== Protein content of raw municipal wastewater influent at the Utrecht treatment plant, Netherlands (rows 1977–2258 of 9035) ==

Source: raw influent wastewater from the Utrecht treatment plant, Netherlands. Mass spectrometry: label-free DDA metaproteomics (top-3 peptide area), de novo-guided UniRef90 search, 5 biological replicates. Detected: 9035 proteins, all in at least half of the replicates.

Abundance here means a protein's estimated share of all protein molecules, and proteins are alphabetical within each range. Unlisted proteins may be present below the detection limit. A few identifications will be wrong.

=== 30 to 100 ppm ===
id	protein	matched species
A0A126ZFD5	Elongation factor P	
A0A1C6FSZ5	Chaperone protein DnaK	
A0A1E3Y0N1	Small ribosomal subunit protein uS8	
A0A1U9JLK8	Transporter	
A0A1U9JRN6	Branched chain amino acid ABC transporter substrate-binding protein	
A0A1V2M519	Phosphoglycerate kinase	
A0A241V3P0	Uncharacterized protein	
A0A258NBA2	OmpW family protein	
A0A2E8VCJ8	Glyceraldehyde-3-phosphate dehydrogenase	
A0A2I3TKS8	Keratin type II cytoskeletal 8	Pan troglodytes
A0A2M7FTH2	Transcription termination/antitermination protein NusG	
A0A366MKT6	Small ribosomal subunit protein uS12	
A0A366MNH4	Small ribosomal subunit protein uS17	
A0A367GJB8	Sugar-binding protein	
A0A374BQI9	Alpha-amlyase	
A0A3D1HNV3	Malate dehydrogenase	
A0A3R6R3R3	Pyruvate phosphate dikinase	
A0A416DW56	Flagellin	
A0A453J338	Bifunctional inhibitor/plant lipid transfer protein/seed storage helical domain-containing protein	Aegilops tauschii
A0A494TCS7	Phosphomannomutase / phosphoglucomutase	
A0A494TDU8	Periplasmic monoheme cytochrome c553	
A0A5C8BNI4	Apolipoprotein A1/A4/E domain protein	
A0A5C9CVQ6	Transcription termination/antitermination protein NusG	
A0A6N9RHG1	Porin	
A0A7L5YAW6	Cysteine desulfurase IscS	
A0A7X8J264	Elongation factor Tu	
A0A8C2NHL8	Alpha-lactalbumin	Capra hircus
A0A8C2SVP3	Alpha-1 4 glucan phosphorylase	Coturnix japonica
A0A8T8I8Q3	DNA-directed RNA polymerase subunit beta	
A0A927YJJ5	Flagellin	
A0A929T236	Large ribosomal subunit protein bL12	
A0A974AKM7	Small ribosomal subunit protein uS4	
A0A9D8NHJ0	L-arabinose isomerase	
A0A9D9RRQ1	Cold shock domain-containing protein	
A0A9D9VRA2	Elongation factor P	
A0A9D9ZKM9	OmpA family protein	
A0A9E0ENH1	Large ribosomal subunit protein uL2	
A0A9E0K1B4	Glyceraldehyde-3-phosphate dehydrogenase	
A6GS66	Ketol-acid reductoisomerase (NADP(+))	
abfA	Alpha-N-arabinofuranosidase	Agathobacter rectalis
ackA	Acetate kinase	Phocaeicola vulgatus
ACRYA_0096	Competence protein ComEA family	Aliarcobacter cryaerophilus
ACRYA_0787	Phosphomannomutase / phosphoglucomutase	Aliarcobacter cryaerophilus
ALO75_200052	sn-glycerol-3-phosphate transporter	Pseudomonas syringae
APOB	Apolipoprotein B	Coturnix japonica
atpA	ATP synthase subunit alpha	Ephemeroptericola cinctiostellae
bfr	Bacterioferritin	Acinetobacter johnsonii
BHF72_2312	Por secretion system C-terminal sorting domain protein	Cloacibacterium normanense
BST1	ADP-ribosyl cyclase/cyclic ADP-ribose hydrolase 2	Homo sapiens
BVU_4064	DUF3869 domain-containing protein	Phocaeicola vulgatus
C4N24_07140	Sugar ABC transporter substrate-binding protein	Faecalibacterium prausnitzii
capA	Cold shock protein CapA	Pseudomonas fragi
capB_1	CapB_1 protein	Pseudomonas fluorescens
CC1_16260	Carbohydrate ABC transporter ATP-binding protein CUT1 family (TC 3.A.1.1.-)	Coprococcus catus
CE91St12_06160	Tetratricopeptide repeat protein	Bacteroides uniformis
CE91St12_14300	RagB/SusD family nutrient uptake outer membrane protein	Bacteroides uniformis
CJ668_06390	Regulator	Aliarcobacter cryaerophilus
CJ669_03075	Regulator	Aliarcobacter cryaerophilus
CJ669_10300	Phospho-sugar mutase	Aliarcobacter cryaerophilus
CJ671_01245	Flagellar motor protein MotB	Aliarcobacter cryaerophilus
CJ671_08575	Regulator	Aliarcobacter cryaerophilus
CJ673_06935	Competence protein ComEA	Aliarcobacter cryaerophilus
CJ673_07955	Regulator	Aliarcobacter cryaerophilus
CJ673_11290	Phospho-sugar mutase	Aliarcobacter cryaerophilus
clpB	Chaperone protein ClpB	Desulfuromonas thiophila
CP963_11175	Cold-shock protein	Arcobacter cloacae
CRV07_15290	Aldehyde dehydrogenase	Halarcobacter ebronensis
D4CHK0	3-hydroxyacyl-CoA dehydrogenase NAD binding domain protein	
dfx	Desulfoferrodoxin	Clostridium cochlearium
dnaK	DnaK system heat shock chaperone	Aliarcobacter cryaerophilus
dnaK	Chaperone protein DnaK	Tolumonas auensis
DNASE1	Deoxyribonuclease-1	Homo sapiens
DPEP1	Dipeptidase 1	Homo sapiens
DW105_05910	DUF3869 domain-containing protein	Phocaeicola vulgatus
DW948_11205	Flagellin	Agathobacter rectalis
DWV76_15480	Fimbrial subunit protein C-terminal domain-containing protein	Segatella copri
DWW27_15250	DUF3869 domain-containing protein	Phocaeicola vulgatus
DXD46_01110	DUF3869 domain-containing protein	Phocaeicola vulgatus
efp	Elongation factor P	Verminephrobacter eiseniae
efp	Elongation factor P	Paracidovorax citrulli
efp	Elongation factor P	Segatella copri
ETQ85_13170	Porin	Zoogloea oleivorans
F7D20_06750	Starch-binding protein	Segatella copri
F7D42_05465	DNA-binding protein	Segatella copri
F7D42_10705	Ig-like domain-containing protein	Segatella copri
F7D73_01095	TonB-dependent receptor	Segatella copri
F7D73_10985	SusC/RagA family TonB-linked outer membrane protein	Segatella copri
F946_02475	Phasin domain-containing protein	Acinetobacter johnsonii
F994_00030	Acyl-CoA dehydrogenase	Acinetobacter bohemicus
FABP5	Fatty acid-binding protein 5	Homo sapiens
fucU	Fucose isomerase	Blautia obeum
fusA	Elongation factor G	Verminephrobacter eiseniae
G2HSI2	Threonine--tRNA ligase	
gap	Glyceraldehyde-3-phosphate dehydrogenase	Salibacterium salarium
gdhA	Glutamate dehydrogenase	Arenibacter certesii
glgC	Glucose-1-phosphate adenylyltransferase	Escherichia coli
glkA	Glucokinase	Phocaeicola vulgatus
GOM49_14290	Desulfoferrodoxin	Clostridium bovifaecis
gyrB	DNA gyrase subunit B	Aliarcobacter thereius
H8706_05645	GGGtGRT protein	Qingrenia yutianensis
HLH17_17750	YadA C-terminal domain-containing protein	Acinetobacter terrae
htpG	Molecular chaperone HtpG	Candidatus Egerieimonas intestinavium
hupB	DNA-binding protein HU-beta	Pseudomonas aeruginosa
hupB	Bacterial nucleoid protein HU beta subunit	Halopseudomonas sabulinigri
hupB_1	DNA-binding protein HU	Pseudomonas putida
ilvD	Dihydroxy-acid dehydratase	Arcobacter sp. AZ-2023
IP98_01488	Outer membrane protein OmpA-like peptidoglycan-associated protein	Flavobacterium cauense
J2YQR3	Cold shock protein	
KRT17	Keratin, type I cytoskeletal 17	Homo sapiens
ldh	L-lactate dehydrogenase	Trichococcus ilyis
LOC107483453	glucan endo-1 3-beta-D-glucosidase	Arachis duranensis
LOC543294	Bifunctional inhibitor/plant lipid transfer protein/seed storage helical domain-containing protein	Triticum aestivum
N2J1Z5	Small ribosomal subunit protein bS6	
NGX11_00725	Flagellin	Aliarcobacter cryaerophilus
NGX11_01740	RidA family protein	Aliarcobacter cryaerophilus
P01084	Alpha-amylase inhibitor 0.53	Triticum aestivum
P08688	Albumin-2	Pisum sativum
petB	Ubiquinol cytochrome c oxidoreductase PetABC cytochrome b subunit	Aliarcobacter cryaerophilus
pgiB	Glucose-6-phosphate isomerase	Faecalibacterium prausnitzii
pgk	Phosphoglycerate kinase	Rhodococcoides fascians
pnp	Polyribonucleotide nucleotidyltransferase	Cloacibacterium normanense
pnp	Polynucleotide phosphorylase	Arcobacter aquimarinus
R5PAH0	Large ribosomal subunit protein uL14	
R5U215	Acyl carrier protein	
R6NKY4	Extracellular solute-binding protein	
R6SBT7	Acyl carrier protein	
R6YM78	Acyl carrier protein	
R6ZHN3	Acyl carrier protein	
R7IRC9	Chaperone protein DnaK	
RILFYP67_02526	Extracellular solute-binding protein	Roseburia intestinalis
RJG51_01210	C-type cytochrome	Arcobacter sp. AZ-2023
RJG51_02080	Phosphomannomutase/phosphoglucomutase	Arcobacter sp. AZ-2023
RJG51_06850	YceI family protein	Arcobacter sp. AZ-2023
RJG51_08320	Cytochrome bc complex cytochrome b subunit	Arcobacter sp. AZ-2023
RJG51_08970	RidA family protein	Arcobacter sp. AZ-2023
RJG54_06695	Phosphomannomutase/phosphoglucomutase	Arcobacter sp. AZ-2023
RJG54_11355	YceI family protein	Arcobacter sp. AZ-2023
RJG58_03640	RidA family protein	Arcobacter sp. AZ-2023
RJG58_08525	Phosphomannomutase/phosphoglucomutase	Arcobacter sp. AZ-2023
RMP68_04720	RidA family protein	Arcobacter cryaerophilus
RMQ68_04640	Phosphomannomutase/phosphoglucomutase	Arcobacter sp. AZ-2023
RMQ68_09120	RidA family protein	Arcobacter sp. AZ-2023
rplT	Large ribosomal subunit protein bL20	Acinetobacter baylyi
rplU	Large ribosomal subunit protein bL21	Tolumonas auensis
rplV	Large ribosomal subunit protein uL22	Blautia pseudococcoides
rpoB	DNA-directed RNA polymerase subunit beta	Quisquiliibacterium transsilvanicum
rpoD	RNA polymerase sigma factor SigA	Trichococcus flocculiformis
rpsD	Small ribosomal subunit protein uS4	Tolumonas auensis
rpsF	Small ribosomal subunit protein bS6	Pseudomonas knackmussii
rpsF	Small ribosomal subunit protein bS6	Ectopseudomonas mendocina
rpsF	Small ribosomal subunit protein bS6	Metapseudomonas resinovorans
rpsG	Small ribosomal subunit protein uS7	Aquirhabdus parva
rpsI	Small ribosomal subunit protein uS9	Hoylesella timonensis
rpsK	Small ribosomal subunit protein uS11	Trichococcus palustris
rpsL	Small ribosomal subunit protein uS12	Aliarcobacter vitoriensis
rpsQ	Small ribosomal subunit protein uS17	Arcobacter acticola
RVY68_16320	DUF3869 domain-containing protein	Phocaeicola vulgatus
SAMN05216296_1342	Bacterial nucleoid protein HU beta subunit	Pseudomonas pohangensis
SAMN05216375_11234	Alpha-1 4 glucan phosphorylase	Trichococcus ilyis
SAMN05443638_11139	D-galactose/methyl-galactoside binding periplasmic protein MglB	Clostridium fallax
SAMN05660349_01635	Superoxide dismutase	Parabacteroides chartae
sdhA	Succinate dehydrogenase flavoprotein subunit	Hoylesella buccalis
sucC	Succinate--CoA ligase	Cloacibacterium normanense
suhB	Inositol-1-monophosphatase	Acinetobacter johnsonii
Tci_699355	Large ribosomal subunit protein uL1c	Tanacetum cinerariifolium
tpiA	Triosephosphate isomerase	Clostridium niameyense
trxA	Thioredoxin	Arcobacter sp. AZ-2023
trxA	Thioredoxin	Aliarcobacter cryaerophilus
tyrS	Tyrosine--tRNA ligase	Aliarcobacter vitoriensis
UniRef100_UPI0001BEF2FE	Putative pore-forming toxin	
UniRef100_UPI0001F43EA4	DUF3869 domain-containing protein	
UniRef100_UPI0005A759CC	dihydrolipoyl dehydrogenase	
UniRef100_UPI0006C05ED5	DUF3869 domain-containing protein	
UniRef100_UPI0008243FB7	RidA family protein	
UniRef100_UPI000824D135	RidA family protein	
UniRef100_UPI0008266D5D	RidA family protein	
UniRef100_UPI00082E058F	RidA family protein	
UniRef100_UPI000D016546	RidA family protein	
UniRef100_UPI000D0189A7	phosphomannomutase/phosphoglucomutase	
UniRef100_UPI000D01C851	molecular chaperone DnaK	
UniRef100_UPI000F51BF31	glucose-1-phosphate adenylyltransferase	
UniRef100_UPI00101B1FF5	glucose-1-phosphate adenylyltransferase	
UniRef100_UPI00107CFC16	glucose-1-phosphate adenylyltransferase	
UniRef100_UPI001115FEAE	glucose-1-phosphate adenylyltransferase	
UniRef100_UPI001117C487	glucose-1-phosphate adenylyltransferase	
UniRef100_UPI00112F0888	YceI family protein	
UniRef100_UPI00112F0C7C	phosphomannomutase/phosphoglucomutase	
UniRef100_UPI00112F2705	phosphomannomutase/phosphoglucomutase	
UniRef100_UPI00112F3479	c-type cytochrome	
UniRef100_UPI00112F757D	phosphomannomutase/phosphoglucomutase	
UniRef100_UPI0011DFAAE7	phosphomannomutase/phosphoglucomutase	
UniRef100_UPI0011DFE9D1	phosphomannomutase/phosphoglucomutase	
UniRef100_UPI0011E02A89	RidA family protein	
UniRef100_UPI0015B49D7B	acyl carrier protein	
UniRef100_UPI0015B5D4CB	acyl carrier protein	
UniRef100_UPI00164A482B	phosphomannomutase/phosphoglucomutase	
UniRef100_UPI001653F442	phosphomannomutase/phosphoglucomutase	
UniRef100_UPI0018AC228E	DUF3869 domain-containing protein	
UniRef100_UPI00191CE1EA	glucose-1-phosphate adenylyltransferase	
UniRef100_UPI00191D1403	glucose-1-phosphate adenylyltransferase	
UniRef100_UPI00191DC4C3	glucose-1-phosphate adenylyltransferase	
UniRef100_UPI00191EF91F	glucose-1-phosphate adenylyltransferase	
UniRef100_UPI001ADDA9AD	glucose-1-phosphate adenylyltransferase	
UniRef100_UPI001BFC5E0C	glucose-1-phosphate adenylyltransferase	
UniRef100_UPI001C5CE98F	glucose-1-phosphate adenylyltransferase	
UniRef100_UPI001C772D89	glucose-1-phosphate adenylyltransferase	
UniRef100_UPI001D0AB4E2	glucose-1-phosphate adenylyltransferase	
UniRef100_UPI001F53C63B	glucose-1-phosphate adenylyltransferase	
UniRef100_UPI00202FD14E	DUF3869 domain-containing protein	
UniRef100_UPI0021B17345	phosphomannomutase/phosphoglucomutase	
UniRef100_UPI0021B19F35	phosphomannomutase/phosphoglucomutase	
UniRef100_UPI0021B1E10A	phosphomannomutase/phosphoglucomutase	
UniRef100_UPI0021B24850	phosphomannomutase/phosphoglucomutase	
UniRef100_UPI0021B30157	YceI family protein	
UniRef100_UPI0021B32812	YceI family protein	
UniRef100_UPI0021B37D83	phosphomannomutase/phosphoglucomutase	
UniRef100_UPI0021B391DD	RidA family protein	
UniRef100_UPI0021B411FD	YceI family protein	
UniRef100_UPI0021B450BD	phosphomannomutase/phosphoglucomutase	
UniRef100_UPI0021B476C4	RidA family protein	
UniRef100_UPI0021B4A8AD	RidA family protein	
UniRef100_UPI0021B4D7DE	RidA family protein	
UniRef100_UPI0021B4EB8A	flagellin	
UniRef100_UPI0021B4F152	RidA family protein	
UniRef100_UPI0021B537B8	RidA family protein	
UniRef100_UPI0021B55DF9	RidA family protein	
UniRef100_UPI0021B5A93A	phosphomannomutase/phosphoglucomutase	
UniRef100_UPI0021B5AC98	RidA family protein	
UniRef100_UPI0021B5DE32	YceI family protein	
UniRef100_UPI0021B5F194	phosphomannomutase/phosphoglucomutase	
UniRef100_UPI0021B5F1C0	c-type cytochrome	
UniRef100_UPI0021B5F35B	phosphomannomutase/phosphoglucomutase	
UniRef100_UPI0021B63A1E	YceI family protein	
UniRef100_UPI0021B6477E	phosphomannomutase/phosphoglucomutase	
UniRef100_UPI0021B652E6	RidA family protein	
UniRef100_UPI0021B68750	RidA family protein	
UniRef100_UPI0021B6B0FD	YceI family protein	
UniRef100_UPI0021B6D567	YceI family protein	
UniRef100_UPI00225BD630	glucose-1-phosphate adenylyltransferase	
UniRef100_UPI00235ED86E	glucose-1-phosphate adenylyltransferase	
UniRef100_UPI00263F8263	maltoporin	
UniRef100_UPI0026F0251D	glucose-1-phosphate adenylyltransferase	
UniRef100_UPI002A839110	DUF3869 domain-containing protein	
UniRef90_UPI0004886710	nucleoside-diphosphate kinase	
UniRef90_UPI00073D1B20	phosphoporin PhoE	
UniRef90_UPI00073D2CAA	porin OmpA	
UniRef90_UPI0012E0FE37	twin-arginine translocation signal domain-containing protein	
UniRef90_UPI0013314F18	30S ribosomal protein S7	
UniRef90_UPI00166F05FC	TonB-dependent receptor	
UniRef90_UPI00189BE63E	hypothetical protein	
UniRef90_UPI0018AA1675	Ig-like domain-containing protein	
UniRef90_UPI0019087246	nucleoid-associated protein HU-beta	
UniRef90_UPI00196A1D79	von Willebrand factor-XTEN-Fc	
UniRef90_UPI0019D5C24C	HU family DNA-binding protein	
UniRef90_UPI001AE49D45	desulfoferrodoxin	
UniRef90_UPI001BCDE8F7	Sec-dependent nitrous-oxide reductase	
UniRef90_UPI001C0E2B97	desulfoferrodoxin	
UniRef90_UPI001CC4258B	porin	
UniRef90_UPI001CC59307	transferrin-binding protein-like solute binding protein	
UniRef90_UPI001EAE83A0	R40-1G8 Fab heavy chain	
UniRef90_UPI001EF80DC2	SEC10/PgrA surface exclusion domain-containing protein	
UniRef90_UPI001EFF5DF9	S100P-ANXA2 chimera	
UniRef90_UPI001F3DBCED	desulfoferrodoxin	
UniRef90_UPI00201813E5	starch-binding protein	
UniRef90_UPI0020C601DC	tyrosine--tRNA ligase	
UniRef90_UPI0021B40066	major outer membrane protein	
UniRef90_UPI00233006C2	50S ribosomal protein L10	
UniRef90_UPI0023511F87	HU family DNA-binding protein	
UniRef90_UPI00258BE78D	EF-Tu/IF-2/RF-3 family GTPase	
UniRef90_UPI00260AD638	cell surface protein	
UniRef90_UPI002627B483	GGGtGRT protein	
UniRef90_UPI0026DB26BC	bifunctional UDP-sugar hydrolase/5'-nucleotidase	
UniRef90_UPI00271D8744	chaperonin GroEL	
UniRef90_UPI00294ADEFF	Mfa1 family fimbria major subunit	
UniRef90_UPI00294B5350	PL29 family lyase N-terminal domain-containing protein	
UniRef90_UPI002A74A467	aldolase catalytic domain-containing protein	
UniRef90_UPI002B4C2420	ESPR-type extended signal peptide-containing protein	
UniRef90_UPI002C976793	elongation factor P	
UniRef90_UPI002ED23047	MG2 domain-containing protein	
UniRef90_UPI00307F1140	hypothetical protein	
XBJ1_2343	Extracellular serine protease	Xenorhabdus bovienii
ZIOFF_024822	Actin	Zingiber officinale